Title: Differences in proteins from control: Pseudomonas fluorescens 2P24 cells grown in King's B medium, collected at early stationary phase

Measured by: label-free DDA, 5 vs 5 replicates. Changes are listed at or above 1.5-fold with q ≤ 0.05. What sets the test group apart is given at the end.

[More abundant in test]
Id,Description,Fold change,Replicates agreeing,q
2735115011,Genome1_01264 hypothetical protein,310-fold,4/4,0.03
2735117059,Genome1_03312 Acetyltransferase (GNAT) family protein,8.1-fold,5/5,0.006
2735117052,Genome1_03305 heat shock protein Hsp20,5.5-fold,5/5,3e-05
2735117789,Genome1_04042 outer-membrane receptor for ferric coprogen and ferric-rhodotorulic acid,3.6-fold,5/5,0.0007
2735116663,Genome1_02916 Short-chain dehydrogenase involved in D-alanine esterification of teichoic acids,2.7-fold,5/5,0.03

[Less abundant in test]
Id,Protein name,Fold change,Replicates agreeing,q
2735115365,Genome1_01618 flagellin,33-fold,5/5,3e-05
2735113915,Genome1_00167 Response regulator receiver domain-containing protein,22-fold,4/4,0.001
2735117364,Genome1_03617 Nucleoside-diphosphate-sugar epimerase,16-fold,5/5,0.03
2735114027,Genome1_00279 Outer membrane protein TolC,2-fold,5/5,0.03

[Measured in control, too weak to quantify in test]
Gene or accession,Name,Replicates detected
2735116129,Genome1_02382 methyl-accepting chemotaxis protein,5/5
2735113832,Genome1_00084 MoxR-like ATPase,4/5
2735116627,Genome1_02880 membrane fusion protein multidrug efflux system,5/5
2735116130,Genome1_02383 two-component system chemotaxis family sensor kinase CheA,5/5
2735116132,Genome1_02385 cheY-1 two-component system chemotaxis family response regulator CheY,5/5
2735114504,Genome1_00756 cueR transcriptional regulator MerR family,5/5
2735116626,Genome1_02879 multidrug efflux pump,4/5
2735116133,Genome1_02386 methyl-accepting chemotaxis protein,5/5
2735115296,Genome1_01549 miniconductance mechanosensitive channel,4/5
2735116352,Genome1_02605 Oxygen tolerance,4/5

What differed: mexEF-oprN deletion vs wild type. MexEF-OprN is a three-part efflux pump: MexE is the membrane fusion protein, MexF the inner-membrane transporter and OprN the outer-membrane channel. In Pseudomonas fluorescens 2P24 the pump is thought to export N-acylhomoserine lactone quorum-sensing signals, so its loss might be expected to raise signal levels and quorum-sensing activity. Instead, deleting the pump unexpectedly reduced quorum-sensing activity and mupirocin production. Cells of the deletion mutant and wild type were grown in King's B broth to early stationary phase and compared by label-free proteomics.

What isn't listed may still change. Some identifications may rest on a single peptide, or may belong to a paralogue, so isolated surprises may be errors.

The membrane fusion protein and the multidrug efflux pump encoded at the deleted locus were not detected in the mutant, as expected for the deletion. Flagellin and several chemotaxis proteins, including CheY-1, a chemotaxis sensor kinase and methyl-accepting chemotaxis proteins, are strongly reduced. A small heat shock protein Hsp20, a GNAT acetyltransferase and a ferric coprogen receptor rise.